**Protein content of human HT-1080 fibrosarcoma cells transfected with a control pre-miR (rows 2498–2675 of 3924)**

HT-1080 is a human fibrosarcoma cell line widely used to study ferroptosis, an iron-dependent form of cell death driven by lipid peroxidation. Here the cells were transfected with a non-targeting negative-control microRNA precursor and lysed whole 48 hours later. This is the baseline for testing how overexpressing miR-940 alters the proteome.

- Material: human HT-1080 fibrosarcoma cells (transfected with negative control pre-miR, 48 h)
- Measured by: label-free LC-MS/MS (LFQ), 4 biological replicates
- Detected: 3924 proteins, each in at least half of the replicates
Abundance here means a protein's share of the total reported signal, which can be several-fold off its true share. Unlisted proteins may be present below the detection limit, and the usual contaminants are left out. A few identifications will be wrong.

| Rank | Gene name | Accession | Protein | Abundance (ppm) |
| --- | --- | --- | --- | --- |
| 2498 | CCDC25 | Q86WR0 | Coiled-coil domain-containing protein 25 | 47 |
| 2499 | CLASP2 | O75122 | CLIP-associating protein 2 | 47 |
| 2500 | TKFC | Q3LXA3 | Triokinase/FMN cyclase | 47 |
| 2501 | SLC30A1 | Q9Y6M5 | Proton-coupled zinc antiporter SLC30A1 | 47 |
| 2502 | POGLUT3 | Q7Z4H8 | Protein O-glucosyltransferase 3 | 47 |
| 2503 | UBR5 | O95071 | E3 ubiquitin-protein ligase UBR5 | 47 |
| 2504 | ACOT13 | Q9NPJ3 | Acyl-coenzyme A thioesterase 13 | 47 |
| 2505 | NDUFB5 | O43674 | NADH dehydrogenase [ubiquinone] 1 beta subcomplex subunit 5, mitochondrial | 47 |
| 2506 | WASHC4 | Q2M389 | WASH complex subunit 4 | 47 |
| 2507 | MRPS2 | Q9Y399 | Small ribosomal subunit protein uS2m | 47 |
| 2508 | TCAF1 | Q9Y4C2 | TRPM8 channel-associated factor 1 | 47 |
| 2509 | MRPL53 | Q96EL3 | Large ribosomal subunit protein mL53 | 47 |
| 2510 | GOLM1 | Q8NBJ4 | Golgi membrane protein 1 | 47 |
| 2511 | NDUFB3 | O43676 | NADH dehydrogenase [ubiquinone] 1 beta subcomplex subunit 3 | 47 |
| 2512 | SENP3 | Q9H4L4 | Sentrin-specific protease 3 | 47 |
| 2513 | ERAP1 | Q9NZ08 | Endoplasmic reticulum aminopeptidase 1 | 47 |
| 2514 | SLC20A1 | Q8WUM9 | Sodium-dependent phosphate transporter 1 | 47 |
| 2515 | CDK17 | Q00537 | Cyclin-dependent kinase 17 | 47 |
| 2516 | QRICH1 | Q2TAL8 | Transcriptional regulator QRICH1 | 47 |
| 2517 | EMC3 | Q9P0I2 | ER membrane protein complex subunit 3 | 47 |
| 2518 | PTDSS1 | P48651 | Phosphatidylserine synthase 1 | 46 |
| 2519 | FNTA | P49354 | Protein farnesyltransferase/geranylgeranyltransferase type-1 subunit alpha | 46 |
| 2520 | PBDC1 | Q9BVG4 | Protein PBDC1 | 46 |
| 2521 | SNUPN | O95149 | Snurportin-1 | 46 |
| 2522 | DUSP12 | Q9UNI6 | Dual specificity protein phosphatase 12 | 46 |
| 2523 | SLTM | Q9NWH9 | SAFB-like transcription modulator | 46 |
| 2524 | PRPSAP2 | O60256 | Phosphoribosyl pyrophosphate synthase-associated protein 2 | 46 |
| 2525 | PPAN | Q9NQ55 | Suppressor of SWI4 1 homolog | 46 |
| 2526 | POLR2A | P24928 | DNA-directed RNA polymerase II subunit RPB1 | 46 |
| 2527 | MAPK14 | Q16539 | Mitogen-activated protein kinase 14 | 46 |
| 2528 | PTPN23 | Q9H3S7 | Tyrosine-protein phosphatase non-receptor type 23 | 46 |
| 2529 | MRPS12 | O15235 | Small ribosomal subunit protein uS12m | 46 |
| 2530 | MRPL46 | Q9H2W6 | Large ribosomal subunit protein mL46 | 46 |
| 2531 | CHMP2A | O43633 | Charged multivesicular body protein 2a | 46 |
| 2532 | CNOT1 | A5YKK6 | CCR4-NOT transcription complex subunit 1 | 46 |
| 2533 | MRPL39 | Q9NYK5 | Large ribosomal subunit protein mL39 | 46 |
| 2534 | FNDC3B | Q53EP0 | Fibronectin type III domain-containing protein 3B | 46 |
| 2535 | DNMBP | Q6XZF7 | Dynamin-binding protein | 46 |
| 2536 | RAVER1 | Q8IY67 | Ribonucleoprotein PTB-binding 1 | 46 |
| 2537 | CASP6 | P55212 | Caspase-6 | 46 |
| 2538 | DCTN4 | Q9UJW0 | Dynactin subunit 4 | 46 |
| 2539 | C6orf120 | Q7Z4R8 | UPF0669 protein C6orf120 | 46 |
| 2540 | SNX27 | Q96L92 | Sorting nexin-27 | 46 |
| 2541 | PLS1 | Q14651 | Plastin-1 | 46 |
| 2542 | GMPR2 | Q9P2T1 | GMP reductase 2 | 46 |
| 2543 | SEPTIN8 | Q92599 | Septin-8 | 46 |
| 2544 | PAF1 | Q8N7H5 | RNA polymerase II-associated factor 1 homolog | 46 |
| 2545 | TRMT2A | Q8IZ69 | tRNA (uracil-5-)-methyltransferase homolog A | 46 |
| 2546 | ARFGAP1 | Q8N6T3 | ADP-ribosylation factor GTPase-activating protein 1 | 46 |
| 2547 | CHMP6 | Q96FZ7 | Charged multivesicular body protein 6 | 46 |
| 2548 | ITGB5 | P18084 | Integrin beta-5 | 46 |
| 2549 | SNTB2 | Q13425 | Beta-2-syntrophin | 46 |
| 2550 | CYFIP2 | Q96F07 | Cytoplasmic FMR1-interacting protein 2 | 46 |
| 2551 | TMEM87A | Q8NBN3 | Transmembrane protein 87A | 45 |
| 2552 | ERI3 | O43414 | ERI1 exoribonuclease 3 | 45 |
| 2553 | AK6 | Q9Y3D8 | Adenylate kinase isoenzyme 6 | 45 |
| 2554 | NDUFA3 | O95167 | NADH dehydrogenase [ubiquinone] 1 alpha subcomplex subunit 3 | 45 |
| 2555 | PIGK | Q92643 | GPI-anchor transamidase | 45 |
| 2556 | PLSCR1 | O15162 | Phospholipid scramblase 1 | 45 |
| 2557 | PCM1 | Q15154 | Pericentriolar material 1 protein | 45 |
| 2558 | MAGED2 | Q9UNF1 | Melanoma-associated antigen D2 | 45 |
| 2559 | NXT2/NXT1 | Q9NPJ8 | NTF2-related export protein 2 | 45 |
| 2560 | WDFY1 | Q8IWB7 | WD repeat and FYVE domain-containing protein 1 | 45 |
| 2561 | NUDT2 | P50583 | Bis(5'-nucleosyl)-tetraphosphatase [asymmetrical] | 45 |
| 2562 | WASHC2A/WASHC2C | Q641Q2 | WASH complex subunit 2A | 45 |
| 2563 | CMAS | Q8NFW8 | N-acylneuraminate cytidylyltransferase | 45 |
| 2564 | EFL1 | Q7Z2Z2 | Elongation factor-like GTPase 1 | 45 |
| 2565 | MRPL10 | Q7Z7H8 | Large ribosomal subunit protein uL10m | 45 |
| 2566 | MAVS | Q7Z434 | Mitochondrial antiviral-signaling protein | 45 |
| 2567 | AGPAT5 | Q9NUQ2 | 1-acyl-sn-glycerol-3-phosphate acyltransferase epsilon | 45 |
| 2568 | PURA | Q00577 | Transcriptional activator protein Pur-alpha | 45 |
| 2569 | RBFOX1/RBFOX2/RBFOX3 | Q9NWB1 | RNA binding protein fox-1 homolog 1 | 45 |
| 2570 | NGDN | Q8NEJ9 | Neuroguidin | 45 |
| 2571 | PRIM2 | P49643 | DNA primase large subunit | 45 |
| 2572 | PRC1 | O43663 | Protein regulator of cytokinesis 1 | 45 |
| 2573 | LEMD2 | Q8NC56 | LEM domain-containing protein 2 | 45 |
| 2574 | TTC4 | O95801 | Tetratricopeptide repeat protein 4 | 45 |
| 2575 | PPIL4 | Q8WUA2 | Peptidyl-prolyl cis-trans isomerase-like 4 | 45 |
| 2576 | PRCP | P42785 | Lysosomal Pro-X carboxypeptidase | 45 |
| 2577 | ACAA1 | P09110 | 3-ketoacyl-CoA thiolase, peroxisomal | 45 |
| 2578 | GTF2B | Q00403 | Transcription initiation factor IIB | 45 |
| 2579 | GATAD2B | Q8WXI9 | Transcriptional repressor p66-beta | 45 |
| 2580 | HIGD1A | Q9Y241 | HIG1 domain family member 1A, mitochondrial | 45 |
| 2581 | SAAL1 | Q96ER3 | Protein SAAL1 | 44 |
| 2582 | DIMT1 | Q9UNQ2 | Dimethyladenosine transferase | 44 |
| 2583 | SUMF2 | Q8NBJ7 | Inactive C-alpha-formylglycine-generating enzyme 2 | 44 |
| 2584 | VPS25 | Q9BRG1 | Vacuolar protein-sorting-associated protein 25 | 44 |
| 2585 | YES1 | P07947 | Tyrosine-protein kinase Yes | 44 |
| 2586 | NDUFC2 | O95298 | NADH dehydrogenase [ubiquinone] 1 subunit C2 | 44 |
| 2587 | NIPSNAP2 | O75323 | Protein NipSnap homolog 2 | 44 |
| 2588 | LSM14A | Q8ND56 | Protein LSM14 homolog A | 44 |
| 2589 | FAHD2A/FAHD2B | Q96GK7 | Oxaloacetate tautomerase FAHD2A, mitochondrial | 44 |
| 2590 | PARVB | Q9HBI1 | Beta-parvin | 44 |
| 2591 | PTCD3 | Q96EY7 | Small ribosomal subunit protein mS39 | 44 |
| 2592 | CSTF2T | Q9H0L4 | Cleavage stimulation factor subunit 2 tau variant | 44 |
| 2593 | GTF3C5 | Q9Y5Q8 | General transcription factor 3C polypeptide 5 | 44 |
| 2594 | MRPS35 | P82673 | Small ribosomal subunit protein mS35 | 44 |
| 2595 | XAB2 | Q9HCS7 | Pre-mRNA-splicing factor SYF1 | 44 |
| 2596 | DHX38 | Q92620 | Pre-mRNA-splicing factor ATP-dependent RNA helicase PRP16 | 44 |
| 2597 | TRMT1 | Q9NXH9 | tRNA (guanine(26)-N(2))-dimethyltransferase | 44 |
| 2598 | MRPS31 | Q92665 | Small ribosomal subunit protein mS31 | 44 |
| 2599 | ARL4C | P56559 | ADP-ribosylation factor-like protein 4C | 44 |
| 2600 | UTP6 | Q9NYH9 | U3 small nucleolar RNA-associated protein 6 homolog | 44 |
| 2601 | DHX29 | Q7Z478 | ATP-dependent RNA helicase DHX29 | 44 |
| 2602 | MGAT2 | Q10469 | Alpha-1,6-mannosyl-glycoprotein 2-beta-N-acetylglucosaminyltransferase | 44 |
| 2603 | MMUT | P22033 | Methylmalonyl-CoA mutase, mitochondrial | 44 |
| 2604 | PIP4K2A | P48426 | Phosphatidylinositol 5-phosphate 4-kinase type-2 alpha | 44 |
| 2605 | CNOT3 | O75175 | CCR4-NOT transcription complex subunit 3 | 44 |
| 2606 | ROCK2 | O75116 | Rho-associated protein kinase 2 | 44 |
| 2607 | THBS1 | P07996 | Thrombospondin-1 | 44 |
| 2608 | USP24 | Q9UPU5 | Ubiquitin carboxyl-terminal hydrolase 24 | 44 |
| 2609 | NME7 | Q9Y5B8 | Nucleoside diphosphate kinase homolog 7 | 44 |
| 2610 | CNOT7 | Q9UIV1 | CCR4-NOT transcription complex subunit 7 | 44 |
| 2611 | MGST1 | P10620 | Microsomal glutathione S-transferase 1 | 44 |
| 2612 | RBM26 | Q5T8P6 | RNA-binding protein 26 | 44 |
| 2613 | RAB23 | Q9ULC3 | Ras-related protein Rab-23 | 44 |
| 2614 | FN1 | P02751 | Fibronectin | 44 |
| 2615 | PLBD2 | Q8NHP8 | Putative phospholipase B-like 2 | 44 |
| 2616 | EXOC4 | Q96A65 | Exocyst complex component 4 | 44 |
| 2617 | GAK | O14976 | Cyclin-G-associated kinase | 44 |
| 2618 | TAOK1 | Q7L7X3 | Serine/threonine-protein kinase TAO1 | 44 |
| 2619 | IMP4 | Q96G21 | U3 small nucleolar ribonucleoprotein protein IMP4 | 44 |
| 2620 | BUD23 | O43709 | 18S rRNA (guanine-N(7))-methyltransferase | 43 |
| 2621 | C8orf33 | Q9H7E9 | UPF0488 protein C8orf33 | 43 |
| 2622 | CPSF3 | Q9UKF6 | Cleavage and polyadenylation specificity factor subunit 3 | 43 |
| 2623 | PSME4 | Q14997 | Proteasome activator complex subunit 4 | 43 |
| 2624 | ASCC1 | Q8N9N2 | Activating signal cointegrator 1 complex subunit 1 | 43 |
| 2625 | THOC1 | Q96FV9 | THO complex subunit 1 | 43 |
| 2626 | BABAM1 | Q9NWV8 | BRISC and BRCA1-A complex member 1 | 43 |
| 2627 | DCK | P27707 | Deoxycytidine kinase | 43 |
| 2628 | BIN1 | O00499 | Myc box-dependent-interacting protein 1 | 43 |
| 2629 | SMARCD1/SMARCD3 | Q96GM5 | SWI/SNF-related matrix-associated actin-dependent regulator of chromatin subfamily D member 1 | 43 |
| 2630 | SCRN2 | Q96FV2 | Secernin-2 | 43 |
| 2631 | DBR1 | Q9UK59 | Lariat debranching enzyme | 43 |
| 2632 | CDK9 | P50750 | Cyclin-dependent kinase 9 | 43 |
| 2633 | CYB5R1 | Q9UHQ9 | NADH-cytochrome b5 reductase 1 | 43 |
| 2634 | RPRD1A | Q96P16 | Regulation of nuclear pre-mRNA domain-containing protein 1A | 43 |
| 2635 | SHC1 | P29353 | SHC-transforming protein 1 | 43 |
| 2636 | SELENOI | Q9C0D9 | Ethanolaminephosphotransferase 1 | 43 |
| 2637 | RFC1 | P35251 | Replication factor C subunit 1 | 43 |
| 2638 | SKIC2 | Q15477 | Superkiller complex protein 2 | 43 |
| 2639 | APOL2 | Q9BQE5 | Apolipoprotein L2 | 43 |
| 2640 | ADNP | Q9H2P0 | Activity-dependent neuroprotector homeobox protein | 43 |
| 2641 | PRRC2A | P48634 | Protein PRRC2A | 43 |
| 2642 | HNRNPLL | Q8WVV9 | Heterogeneous nuclear ribonucleoprotein L-like | 43 |
| 2643 | AAR2 | Q9Y312 | Protein AAR2 homolog | 43 |
| 2644 | TNS3 | Q68CZ2 | Tensin-3 | 43 |
| 2645 | PDS5B | Q9NTI5 | Sister chromatid cohesion protein PDS5 homolog B | 43 |
| 2646 | TMEM214 | Q6NUQ4 | Transmembrane protein 214 | 43 |
| 2647 | GATAD2A | Q86YP4 | Transcriptional repressor p66-alpha | 43 |
| 2648 | UTP25 | Q68CQ4 | U3 small nucleolar RNA-associated protein 25 homolog | 43 |
| 2649 | SAP30BP | Q9UHR5 | SAP30-binding protein | 43 |
| 2650 | FAM91A1 | Q658Y4 | Protein FAM91A1 | 43 |
| 2651 | PRPF38A | Q8NAV1 | Pre-mRNA-splicing factor 38A | 43 |
| 2652 | HTATSF1 | O43719 | 17S U2 SnRNP complex component HTATSF1 | 43 |
| 2653 | BANF1 | O75531 | Barrier-to-autointegration factor | 43 |
| 2654 | BRD4 | O60885 | Bromodomain-containing protein 4 | 43 |
| 2655 | DPY30 | Q9C005 | Protein dpy-30 homolog | 43 |
| 2656 | NADK2 | Q4G0N4 | NAD kinase 2, mitochondrial | 43 |
| 2657 | CCDC9B | Q6ZUT6 | Coiled-coil domain-containing protein 9B | 42 |
| 2658 | NUP58 | Q9BVL2 | Nucleoporin p58/p45 | 42 |
| 2659 | CENPF | P49454 | Centromere protein F | 42 |
| 2660 | DCAF1 | Q9Y4B6 | DDB1- and CUL4-associated factor 1 | 42 |
| 2661 | RAB34 | Q9BZG1 | Ras-related protein Rab-34 | 42 |
| 2662 | MT-ND1 | P03886 | NADH-ubiquinone oxidoreductase chain 1 | 42 |
| 2663 | GCDH | Q92947 | Glutaryl-CoA dehydrogenase, mitochondrial | 42 |
| 2664 | MRPL41 | Q8IXM3 | Large ribosomal subunit protein mL41 | 42 |
| 2665 | PPP1R10 | Q96QC0 | Serine/threonine-protein phosphatase 1 regulatory subunit 10 | 42 |
| 2666 | TP53BP1 | Q12888 | TP53-binding protein 1 | 42 |
| 2667 | LYPLAL1 | Q5VWZ2 | Lysophospholipase-like protein 1 | 42 |
| 2668 | OSBPL8 | Q9BZF1 | Oxysterol-binding protein-related protein 8 | 42 |
| 2669 | CSNK1D/CSNK1E | P48730 | Casein kinase I isoform delta | 42 |
| 2670 | SUN1 | O94901 | SUN domain-containing protein 1 | 42 |
| 2671 | AKT1S1 | Q96B36 | Proline-rich AKT1 substrate 1 | 42 |
| 2672 | RWDD1 | Q9H446 | RWD domain-containing protein 1 | 42 |
| 2673 | TMEM106B | Q9NUM4 | Transmembrane protein 106B | 42 |
| 2674 | SELENOT | P62341 | Thioredoxin reductase-like selenoprotein T | 42 |
| 2675 | WASHC5 | Q12768 | WASH complex subunit 5 | 42 |